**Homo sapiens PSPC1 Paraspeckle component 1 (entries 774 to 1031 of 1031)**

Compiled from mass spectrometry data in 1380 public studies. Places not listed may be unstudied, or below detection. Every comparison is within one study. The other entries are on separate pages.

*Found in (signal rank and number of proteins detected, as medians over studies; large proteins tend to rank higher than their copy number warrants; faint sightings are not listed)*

interventricular septum — no. 2200 of 5400 (1 study)
cytotrophoblast progenitor cells — no. 1600 of 2900 (1 study)
femoral artery — no. 1800 of 3600 (1 study)
H1944 cells — no. 1600 of 2700 (1 study)
metastatic tumor — no. 1400 of 2100 (1 study)
right atrial appendage — no. 1900 of 3900 (1 study)
OKF6/TERT1 cells — no. 2000 of 4100 (1 study)
HCCLM3 cells — no. 2400 of 5800 (1 study)
white matter — no. 1700 of 3100 (4 studies, 760 to 2100)
LN-18 cells — no. 1500 of 2300 (1 study)
myocardium — no. 2400 of 6000 (1 study)
skin mast cells — no. 1700 of 2900 (1 study)
muscle-tendon tissue — no. 1700 of 3000 (1 study)
right atrium — no. 2300 of 5200 (2 studies, 2100 to 2500)
sputum — no. 1600 of 2600 (1 study)
glioblastoma tumor — no. 1800 of 3100 (1 study)
hepatic progenitor cells — no. 1800 of 3400 (1 study)
OCI cells — no. 1700 of 2900 (1 study)
bronchial epithelial cells (Homo sapiens with Severe acute respiratory syndrome coronavirus 2) — no. 2400 of 5400 (1 study)
bronchial epithelial cells (Homo sapiens with Severe acute respiratory syndrome-related coronavirus) — no. 2400 of 5400 (1 study)
C3A cells — no. 1900 of 3400 (1 study)
liver spheroids — no. 2500 of 5900 (1 study)
thoracic aorta — no. 2700 of 6800 (1 study)
mesangial cells — no. 2700 of 6800 (1 study)
HepaRG cells — no. 1600 of 2400 (1 study)
adipocytes — no. 1800 of 3000 (1 study)
pancreatic stroma — no. 2400 of 5300 (1 study)
macrophages — no. 2000 of 3600 (2 studies, 1600 to 2400)
hepatocytes — no. 2400 of 5100 (3 studies, 1800 to 3000)
QH cells — no. 2000 of 3500 (1 study)
primary hepatocytes — no. 2500 of 5400 (2 studies, 2400 to 2700)
medulla oblongata — no. 1900 of 2900 (1 study)
skeletal muscle myotubes — no. 2100 of 3600 (1 study)
skeletal muscle fibers — no. 2000 of 3200 (1 study)
soleus muscle — no. 2200 of 3600 (1 study)
liver — no. 2600 of 4800 (16 studies, middle half 2100 to 3000)
mitral valve — no. 2000 of 3000 (1 study)
hepatocyte spheroids — no. 2200 of 3200 (1 study)
bladder cancer cell lines — no. 2700 of 4900 (1 study)
aortic valve — no. 2400 of 3800 (1 study)
subcutaneous adipose tissue — no. 2700 of 4800 (2 studies, 2400 to 3000)
left atrium — no. 2900 of 5300 (1 study)
intracellular in epithelial cells (Pseudomonas aeruginosa with Homo sapiens) — no. 2600 of 4200 (1 study)
brainstem — no. 2700 of 4000 (1 study)
bronchoalveolar lavage fluid — no. 3000 of 4600 (1 study)

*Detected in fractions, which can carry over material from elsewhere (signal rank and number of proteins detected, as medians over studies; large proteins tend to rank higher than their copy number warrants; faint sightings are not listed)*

naive pluripotent stem cells, chromatin — no. 170 of 5600 (1 study)
HEK293T cells, gel filtration complex fractions — no. 100 of 1500 (1 study)
BEAS-2B cells, nucleus — no. 180 of 3600 (1 study)
HEK293F cells, nucleus — no. 250 of 5100 (1 study)
Jurkat cells, nucleus — no. 160 of 1900 (1 study)
REH cells, nucleus — no. 140 of 1400 (1 study)
MDA-MB-231 cells, nucleus — no. 270 of 4600 (1 study)
HEK293 cells, nucleoplasm — no. 240 of 3700 (2 studies, 180 to 300)
HEK293T cells, FUS droplets — no. 200 of 2400 (1 study)
foreskin fibroblasts, nucleus — no. 280 of 4500 (1 study)
Huh7 cells, nucleus — no. 280 of 4200 (1 study)
HAP1 cells, nucleus — no. 210 of 2400 (1 study)
fetal cortex cerebroids, soluble ECM fraction — no. 250 of 2800 (1 study)
fibroblasts, nucleus — no. 380 of 6600 (1 study)
fibroblasts, nucleus (Homo sapiens with Murine respirovirus) — no. 390 of 6600 (1 study)
SU-DHL-5 cells, chromatin — no. 280 of 3400 (1 study)
HD-MB03 cells, nucleus — no. 260 of 2200 (1 study)
KU812 cells, RNA-binding proteome — no. 230 of 1400 (1 study)
KBM-7 cells, chromatin — no. 360 of 3200 (1 study)
Huh7 cells, culture medium — no. 250 of 1400 (1 study)
Kelly cells, culture medium — no. 180 of 690 (1 study)
coronary artery endothelial cells, nucleus — no. 230 of 1200 (1 study)
HEK293 cells, nucleus — no. 240 of 1200 (1 study)
HEK293F cells, sucrose cushion pellet — no. 340 of 2000 (1 study)
rhabdomyosarcoma cells, membranes — no. 540 of 4500 (1 study)
glioblastoma cells, mitochondria-associated membranes — no. 700 of 7500 (1 study)
NGP cells, plasma membrane — no. 640 of 5500 (1 study)
HEK293 cells, Sarkosyl-soluble fraction — no. 500 of 3300 (1 study)
HCT116 cells, nucleus — no. 490 of 3100 (4 studies, 350 to 1100)
A549 cells, nucleus — no. 350 of 1500 (1 study)
KM12L4a cells, culture medium — no. 480 of 2700 (1 study)
KG-1a cells, SMA-resistant membranes — no. 480 of 2700 (1 study)
retina, lysis buffer extract — no. 630 of 4400 (1 study)
U2OS cells, nucleus — no. 460 of 2300 (2 studies, 350 to 580)
HEK293 cells, chromatin — no. 650 of 4500 (1 study)
engineered vascular tissue, ECM-enriched extract (guanidine) — no. 890 of 7800 (1 study)
HEK293 cells, polysome fractions 11-20 — no. 500 of 2300 (1 study)
HL-60 cells, nucleus — no. 380 of 1300 (1 study)
RPE1 cells, chromatin — no. 730 of 4600 (1 study)
fetal cortex cerebroids, cellular CHAPS-soluble fraction — no. 580 of 2700 (1 study)
retina, RIPA buffer extract — no. 760 of 4600 (1 study)
HEK293T cells, extracellular vesicles — no. 560 of 2500 (1 study)
C-33 A cells, cytoplasm — no. 550 of 2300 (1 study)
HEK293 cells, soluble fraction — no. 780 of 4300 (1 study)
iPSC-derived cardiac fibroblast matrix, decellularized extracellular matrix — no. 910 of 5700 (1 study)
iPSC-derived cortical neurons, insoluble fraction — no. 690 of 3200 (1 study)
K562 cells, NP-40-soluble fraction — no. 900 of 5400 (1 study)
HCT116 cells, cytoplasm — no. 700 of 3200 (1 study)
hippocampus, lysis buffer extract — no. 820 of 4300 (1 study)
brain microvascular endothelial cells, extracellular vesicles — no. 680 of 2900 (1 study)
cerebral cortex, sarkosyl-insoluble fraction — no. 540 of 1800 (1 study)
HCT116 cells, membranes — no. 780 of 3800 (1 study)
angular gyrus, sarkosyl-insoluble fraction — no. 1100 of 7500 (1 study)
BLaER1 cells, chromatin — no. 910 of 4800 (1 study)
HBEC34-KT cells, culture medium — no. 940 of 5000 (1 study)
frontal cortex, sarkosyl-insoluble fraction — no. 620 of 2100 (1 study)
pancreatic cancer cell lines, nucleus — no. 720 of 2800 (1 study)
BxPC-3 cells, culture medium — no. 710 of 2600 (1 study)
MEG-01 cells, secretome — no. 690 of 2300 (1 study)
IMR-90 cells, soluble fraction — no. 1200 of 7100 (1 study)
hippocampus, RIPA buffer extract — no. 930 of 4200 (1 study)
U2OS cells, microtubule-enriched residue — no. 820 of 2800 (1 study)
HEK293T cells, microsomes — no. 1200 of 6400 (1 study)
pancreatic cancer cell lines, culture medium — no. 1000 of 4100 (1 study)
Jurkat cells, extracellular vesicles — no. 970 of 3600 (1 study)
LS1034 cells, culture medium — no. 1200 of 5700 (1 study)
cerebral cortex, microvessels — no. 1300 of 6100 (1 study)
IMR-90 cells, insoluble fraction — no. 1500 of 7300 (1 study)
16HBE14o- cells, microvesicles — no. 1100 of 3800 (1 study)
neuroblastoma xenograft, plasma membrane — no. 1200 of 4500 (1 study)
engineered vascular tissue, soluble extract — no. 2000 of 8100 (1 study)
Huh7 cells, cytoplasm — no. 1700 of 5700 (1 study)

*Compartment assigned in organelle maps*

nucleus — U2OS cells, NCI-H1568 cells, NCI-H1975 cells, NCI-H2009 cells, NCI-H727 cells, liver, HEK293 cells, SGBS adipocytes, THP-1 cells, iNeurons, HCT116 cells, CFBE41o- cells

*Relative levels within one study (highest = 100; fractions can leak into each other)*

ABC-1 cells 100, PC-3 cells 79, RERF-LC-KJ cells 21
hCMEC/D3 cells crude membranes 100, HBMEC/ciB cells crude membranes 82, hCMEC/D3 cells plasma membrane 40, HBMEC/ciB cells plasma membrane 34
LCC2 cells 100, HCC1569 cells 94, SK-BR-3 cells 86, HCC1187 cells 82, down to HCC70 cells 57
HCC1599 cells 100, MDA-MB-453 cells 60, HCC2157 cells 56, HCC1937 cells 54, down to MDA-MB-231 cells 37
Kupffer cells 100, hepatic stellate cells 68, liver sinusoidal endothelial cells 58, hepatocytes 14
embryoid bodies 100, induced pluripotent stem cells 81, foreskin fibroblasts 47
embryoid bodies 100, embryonic stem cells 93, foreskin fibroblasts 57
embryoid bodies 100, embryonic stem cells 76, foreskin fibroblasts 53
THP-1 cells 100, MV4-11 cells 79, KG-1a cells 77, EOL-1 cells 77, down to U-937 cells 32
SK-MEL-3 cells 100, SK-MEL-1 cells 74, A375 cells 61, G-361 cells 55, down to RPMI-7951 cells 44
SU.86.86 cells 100, TT cells 88, KYSE-270 cells 83, COR-L24 cells 40
embryonic stem cells 100, 2102Ep cells 81, foreskin fibroblasts 39
striatum 100, cerebral cortex 95, cerebellar white matter 86, cerebellar cortex 79, down to dorsal subventricular zone 45
SK-BR-3 cells membranes 100, PNT2 cells membranes 30, Caco-2 cells membranes 11
induced pluripotent stem cells 100, iPSC-derived endothelial cells 29, HUVEC 25
fractions of trophectoderm stem cells: whole 100
stromal vascular fraction 100, white adipose tissue 40, adipocytes 25
Huh7 cells 100, Hep3B cells 80, HuH-6 cells 44, HepG2 cells 43, down to PLC/PRF/5 cells 22
SK-MEL-147 cells 100, MCF7 cells 87, SK-MEL-2 cells 79, NCI-H1975 cells 72, down to NCI-H2030 cells 24
MM.1S cells extracellular vesicles 100, H929 cells extracellular vesicles 85, U266 cells extracellular vesicles 15
MIA PaCa-2 cells 100, HPAC cells 89, AsPC-1 cells 84, Panc 10.05 cells 79, down to PANC-1 cells 26
Huh7 cells 100, Hep3B cells 80, Huh-6 cells 44, HepG2 cells 43, down to PLC/PRF/5 cells 22
KURAMOCHI cells 100, A2780 cells 81, IGROV1 cells 69, ES-2 cells 46, down to SK-OV-3 cells 28
fractions of neural stem cells: nucleus 100, whole 30, cytosol 21
NOMO-1 cells 100, MOLM-16 cells 75, K562 cells 42
fractions of HEK293T cells: whole 100, microsomes 53, REEP5-positive ER membrane vesicles 41
fractions of HEK293T cells: whole 100, SEC61b-positive ER membrane vesicles 63, microsomes 50
fractions of MDA-MB-231 cells: small extracellular vesicles 100, blebbisomes 69, large extracellular vesicles 47, motile vesicles 31

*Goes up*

22Rv1 prostate cancer cells vs benign RWPE-1 cells, both in MEM [human 22Rv1 prostate cancer cells vs human RWPE-1 benign prostate epithelial cells]: 1.7-fold (n=3)
SARS-CoV-2 infection vs mock [primary human brain astrocytes cultured from healthy cortical tissue]: 1.4-fold (n=3)
HIV-1 and SARS-CoV-2 co-infection vs mock [primary human brain astrocytes cultured from healthy cortical tissue]: 1.8-fold (n=3)
colon tumour vs non-tumour mucosa [extracellular vesicles isolated from the interstitium of human colon tissue]: 2.3-fold (n=10)
14 days of differentiation (PBS) vs undifferentiated [human neural stem cells differentiated in culture for 14 days vs human neural stem cells in culture]: 1.6-fold (n=3)
60 days of differentiation vs undifferentiated stem cells [human neocortex-derived neuroepithelial stem cell cultures]: 1.5-fold (n=3)
embryoid body differentiation vs undifferentiated stem cells [embryoid bodies differentiated from human HS980 embryonic stem cells vs human HS980 embryonic stem cells]: 1.3-fold (n=3)
heat shock vs control [crude chromatin fraction of human HEK293 cells]: 1.5-fold (n=3)
ATPAF1, ATPAF2 and FMC1 triple knockout vs wild type [mitoplasts from human HEK293 cells]: 1.6-fold (n=2)
day 7 vs day 0 of differentiation [human imBMEP-A immortalized bone marrow erythroid progenitor cells]: 1.6-fold (n=8)
iPSC 201B7 vs parental dermal fibroblasts [human induced pluripotent stem cells 201B7 vs human dermal fibroblasts HDF1388 in culture]: 3-fold (n=3)
Crohn's disease vs healthy control [intestinal biopsies (ileum or colon) from newly diagnosed, treatment-naive patients and healthy controls]: 1.5-fold (n=67)
JC polyomavirus infection (day 14) vs mock infection [small extracellular vesicles from the supernatant of human iPSC-derived astrocytes]: 2.3-fold (n=4)
JC polyomavirus infection (day 21) vs mock infection [small extracellular vesicles from the supernatant of human iPSC-derived astrocytes]: 5.2-fold (n=4)
JC polyomavirus infection (day 28) vs mock infection [small extracellular vesicles from the supernatant of human iPSC-derived astrocytes]: quantified only in JCPyV D28 (n=4)
day 7 of differentiation vs day 0 iPSCs [human Ff-I01 iPSCs differentiated into hepatocyte-like cells in 2D culture]: 1.3-fold (n=3)
hepatocellular carcinoma tumor vs adjacent non-tumor tissue [liver tissue from patients with hepatocellular carcinoma]: 2.8-fold (n=124)
lymphocyte-rich hepatocellular carcinoma vs adjacent normal tissue [formalin-fixed paraffin-embedded liver tissue from patients with hepatocellular carcinoma]: 3.3-fold (n=13)
LNCaP prostate cancer cells vs benign RWPE-1 cells, both in MEM [human LNCaP prostate cancer cells vs human RWPE-1 benign prostate epithelial cells]: 1.9-fold (n=3)
doxycycline-induced expanded PABPN1 (Ala16) vs vehicle [cytosolic fraction of human MB135 myoblasts with inducible PABPN1 Ala16]: 1.5-fold (n=3)
MDA-MB-231 triple-negative breast cancer cells vs non-tumorigenic MCF-10A cells [human MDA-MB-231 breast cancer cells vs human MCF-10A breast epithelial cells]: 1.7-fold (n=9)
100 nM crenolanib vs DMSO control [extracellular vesicles secreted by human MOLM-14 acute myeloid leukemia cells]: 1.6-fold (n=3)
10 nM crenolanib plus 50 nM HPI-1 vs DMSO control [extracellular vesicles secreted by human MOLM-14 acute myeloid leukemia cells]: 1.5-fold (n=3)
radioresistant OE33R vs parental radiosensitive OE33P [human OE33 oesophageal adenocarcinoma cells]: 1.5-fold (n=4)
acinar cell carcinoma vs normal [formalin-fixed paraffin-embedded pancreas tissue from people]: 3.1-fold (n=9)
pancreatoblastoma vs normal [formalin-fixed paraffin-embedded pancreas tissue from people]: 4.2-fold (n=9)
pancreatic ductal adenocarcinoma vs normal [formalin-fixed paraffin-embedded pancreas tissue from people]: 1.6-fold (n=9)
5 uM brequinar (7 days) vs DMSO [human PaTu-8902 pancreatic cancer cells]: 1.4-fold (n=3)
synovial sarcoma vs undifferentiated pleomorphic sarcoma [formalin-fixed paraffin-embedded soft tissue sarcoma tumours from patients]: 2.5-fold (n=8)
periprosthetic joint infection vs non-infectious arthroplasty failure [sonicate fluid from arthroplasty components removed at revision surgery from people]: 3.3-fold (n=24)
semantic dementia vs non-demented controls [laser-microdissected grey matter of temporal cortex from human post-mortem brain]: 1.5-fold (n=22)
TNF plus cycloheximide (24 h) vs before treatment [culture supernatant of human THP-1 cells]: 3.5-fold (n=4)
32 °C vs 37 °C in CPSF6 knockdown cells [human U-2 OS osteosarcoma cells]: 1.6-fold (n=4)
DON vs untreated [human U937 promonocytic cells]: 1.3-fold (n=3)
TA shRNA knockdown vs no knockdown, both with doxycycline for 9 days [human WaGa Merkel cell carcinoma cells]: 1.6-fold (n=3)

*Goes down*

Alzheimer's disease vs age-matched controls [angular gyrus of human brain, sarkosyl-insoluble fraction]: 1.5-fold (n=44)
osteogenic induction for 14 days vs growth medium (day 0), mock control cells [human ASC/TERT1 adipose-derived mesenchymal stem cells carrying an empty vector]: 1.6-fold (n=3)
TWS119 (7 µmol/L) vs DMSO [chronically stimulated human primary CD8+ T cells expanded in culture]: 2.5-fold (n=3)
Httex1 72Q-GFP vs GFP alone [urea-soluble insoluble fraction of human HEK293 cells transfected with huntingtin exon 1 constructs]: 1.5-fold (n=3)
day 12 of hepatogenic differentiation vs day 0 undifferentiated [human induced pluripotent stem cells undergoing hepatogenic differentiation]: 1.6-fold (n=4)
day 12 of HC3X differentiation vs day 0 undifferentiated [human induced pluripotent stem cells undergoing hepatogenic differentiation]: 2-fold (n=4)
day 20 of HC3X differentiation vs day 0 undifferentiated [human induced pluripotent stem cells undergoing hepatogenic differentiation]: 1.6-fold (n=4)
ionizing radiation-induced senescence vs proliferating cells [human hTERT RPE-1 retinal pigment epithelial cells]: 1.5-fold (n=4)
day 40 neurons vs undifferentiated iPSCs [human iPSC-derived NGN2-induced glial-free excitatory neurons (igNeurons) differentiated from iPSCs]: 2.1-fold (n=3)
iPSC-derived endothelial cells (day 21) vs undifferentiated iPSCs [human iPSC-derived endothelial cells vs human induced pluripotent stem cells]: 3.1-fold (n=3)
day 17 of differentiation vs day 0 [human induced pluripotent stem cells differentiated into keratinocytes in culture]: 1.7-fold (n=5)
ATP6V1E1 knockdown vs non-targeting control [lysosomes isolated by Lyso-IP from human K562 CRISPRi cells (total lysosomal extract)]: 1.8-fold (n=3)
day 34 vs day 22 of differentiation [kidney organoids differentiated from human induced pluripotent stem cells]: 1.6-fold (n=3)
M1 macrophages vs monocytes [monocyte-derived myeloid cells from healthy human blood donors vs monocytes from healthy human blood donors]: 2.4-fold (n=3)
M2 macrophages vs monocytes [monocyte-derived myeloid cells from healthy human blood donors vs monocytes from healthy human blood donors]: 1.9-fold (n=3)
TGF-β1 (10 days) vs untreated [human MCF10A cells]: 1.3-fold (n=2)
palbociclib (7 days) vs DMSO, in serum-containing medium [human MDA-MB-231 breast cancer cells]: 1.8-fold (n=2)
palbociclib (7 days) vs DMSO, serum-free medium for the last 24 h [human MDA-MB-231 breast cancer cells]: 1.7-fold (n=3)
CPYPP (10 µM, 24 h) vs untreated [human MDA-MB-435 cells]: 4.9-fold (n=2)
wheldone (1 µM, 24 h) vs DMSO [human OV231 ovarian cancer cells]: 1.7-fold (n=3)
ZNF217 knockout vs wild type [human RC-K8 lymphoma cell clones]: 1.3-fold (n=4)
Sertoli cell only syndrome vs obstructive azoospermia with normal spermatogenesis [formalin-fixed paraffin-embedded testis biopsies from men with azoospermia]: 1.9-fold (n=9)
2% DMSO vs N2B27 medium without DMSO [human naive pluripotent stem cells differentiated in 2D culture toward trophectoderm]: 1.5-fold
U266 EVs vs MM.1s EVs [extracellular vesicles from human U266 multiple myeloma cells vs extracellular vesicles from human MM.1s multiple myeloma cells]: 7.2-fold (n=3)
CPSF6 knockdown vs non-silencing control, both at 37 °C [human U-2 OS osteosarcoma cells]: 5-fold (n=4)
CPSF6 knockdown vs non-silencing control, both at 32 °C [human U-2 OS osteosarcoma cells]: 3.4-fold (n=4)
CPSF6 knockdown vs non-silencing control, both at 39 °C [human U-2 OS osteosarcoma cells]: 4.9-fold (n=4)
aging vs control [human WI-38 fibroblast cells]: 1.5-fold

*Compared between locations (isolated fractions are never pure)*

embryonal carcinoma cells vs foreskin fibroblasts [Homo sapiens]: 2.2-fold higher (n=3)
primary adipocytes vs stromal vascular fraction [Homo sapiens]: 3.9-fold lower (n=7)
immune-enriched vs tumor-enriched cellular neighborhood [archival FFPE triple-negative breast cancer tissue, laser-microdissected cellular neighborhoods]: 1.6-fold lower (n=4)
nucleus vs cytosol, resting cells [Homo sapiens CD4+ T cells]: 2.8-fold higher (n=3)
CD8+ T cells vs B cells [Homo sapiens]: 1.9-fold lower (n=4)
nucleus vs cytoplasm in mock-infected cells [Homo sapiens cultured cells]: 10-fold higher (n=4)
dorsal subventricular zone vs cerebral cortex [formalin-fixed paraffin-embedded mid-gestation human fetal brain tissue (14-16 gestational weeks)]: 2-fold lower (n=6)
embryonic stem cells vs foreskin fibroblasts [Homo sapiens]: 2.6-fold higher (n=3)
fibroblasts vs embryonic stem cells [Homo sapiens]: 1.6-fold lower (n=3)
fibroblasts vs iPSCs [Homo sapiens]: 1.7-fold lower (n=3)
foreskin fibroblasts vs H9 embryonic stem cells [Homo sapiens]: 1.7-fold lower (n=3)
foreskin fibroblasts vs HS980 embryonic stem cells [Homo sapiens]: 1.4-fold lower (n=3)
nuclear vs cytoplasmic fraction, mock-infected [Homo sapiens foreskin fibroblasts]: 29-fold higher (n=3)
yellow vs red HAVOC partition [FFPE IDH-wild-type glioblastoma tissue sections]: 1.5-fold lower (n=3)
plasma membrane vs crude membrane in HBMEC/ciB cells [Homo sapiens HBMEC/ciB cells]: 2.5-fold lower (n=3)
plasma membrane vs crude membrane in hCMEC/D3 cells [Homo sapiens hCMEC/D3 cells]: 2.6-fold lower (n=3)
nuclear fraction vs cytoplasmic fraction [Homo sapiens HEK293F cells]: 16-fold higher (n=4)
microsomes vs cell lysate [human HEK293T cells expressing cleavable epitope-tagged REEP5]: 2-fold lower (n=3)
microsomes vs cell lysate [human HEK293T cells expressing cleavable epitope-tagged SEC61b]: 2.1-fold lower (n=3)
hepatic stellate cells vs hepatocytes [Homo sapiens]: 4.9-fold higher (n=3)
Huh-7 Lunet hepatoma cells vs HEK293 cells [Homo sapiens]: 1.6-fold higher (n=4)
HUVECs vs iPSCs [Homo sapiens]: 3.7-fold lower (n=3)
neurites vs somata, wild-type ZNF804A [Homo sapiens iPSC-derived cortical neurons]: 2.2-fold lower (n=5)
30,000 g pellet vs 10,000 g pellet [extracellular vesicles from conditioned medium of human Jurkat cells]: 2.5-fold lower (n=3)
KURAMOCHI vs OVSAHO cells [Homo sapiens]: 2.6-fold higher (n=6)
KURAMOCHI vs NIHOVCAR3 cells [Homo sapiens]: 2.2-fold higher (n=6)
KURAMOCHI vs CAOV3 cells [Homo sapiens]: 2.1-fold higher (n=6)
CD44-negative GLAST-negative oligodendrocyte-like cells vs CD44-positive GLAST-positive astrocyte-like cells [sorted cells of the IDH1-mutant astrocytoma-derived line LGG275 after growth factor withdrawal]: 1.9-fold higher (n=3)
liver sinusoidal endothelial cells vs hepatocytes [Homo sapiens]: 3.9-fold higher (n=3)
MoVes vs small EVs [extracellular vesicles from human MDA-MB-231 breast cancer cells]: 3.2-fold lower (n=3)
nucleus vs whole cell input [human neural stem cells]: 3.3-fold higher (n=4)
nucleus vs cytosol [human neural stem cells]: 4.7-fold higher (n=4)
hSYN1::dTomato+ neurons vs SOX2::EGFP+ progenitors at day 40 [Homo sapiens]: 1.4-fold higher (n=3)
islets vs exocrine tissue, non-pregnant [Homo sapiens]: 1.8-fold higher (n=6)
stroma vs tumor epithelium [Homo sapiens]: 4.6-fold lower (n=15)
spinal cord vs cerebral cortex [formalin-fixed paraffin-embedded mid-gestation human fetal brain tissue (14-16 gestational weeks)]: 1.9-fold lower (n=6)
small extracellular vesicles vs cell lysate [human SW480 colorectal cancer cells]: quantified only in SW480 lysate (n=3)
small membrane-bound remnants vs cell lysate [human SW480 colorectal cancer cells]: 1.7-fold lower (n=3)
whole adipose tissue vs stromal vascular fraction [Homo sapiens]: 2.2-fold lower (n=7)

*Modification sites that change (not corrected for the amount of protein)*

K14 acetylation (Q8WXF1): MS-275 (3 µM, 6 h) vs untreated [human HAP1 cells]: 1.5-fold higher (n=3)
K14 acetylation (Q8WXF1): MS-275 (3 µM, 24 h) vs untreated [human HAP1 cells]: 2.2-fold higher (n=3)
K519 acetylation (Q8WXF1): MS-275 (3 µM, 6 h) vs untreated [human HAP1 cells]: 1.4-fold higher (n=3)
K519 acetylation (Q8WXF1): MS-275 (3 µM, 24 h) vs untreated [human HAP1 cells]: 2.2-fold higher (n=3)
S409 phosphorylation (Q8WXF1): 10% serum (10 min) vs untreated [human cardiac myocytes (HCM) in culture]: 1.6-fold higher (n=4)
S409 phosphorylation (Q8WXF1): SCF (8 min) vs untreated [human skin-derived mast cells cultured from skin]: quantified only in SCF 8 min (n=3)
S473 phosphorylation (Q8WXF1): additional 10% serum (10 min) vs untreated [human SU-DHL-4 cells]: 3.9-fold lower (n=4)
S477 phosphorylation (Q8WXF1): SCF (8 min) vs untreated [human skin-derived mast cells cultured from skin]: 1.7-fold higher (n=3)
S477 phosphorylation (Q8WXF1): SCF (8 min) vs untreated [human skin-derived mast cells cultured from foreskin tissue]: 1.7-fold higher (n=3)
S477 phosphorylation (Q8WXF1): 10 µM L41 (72 h) vs untreated [human U251 glioblastoma cells]: 1.8-fold higher (n=4)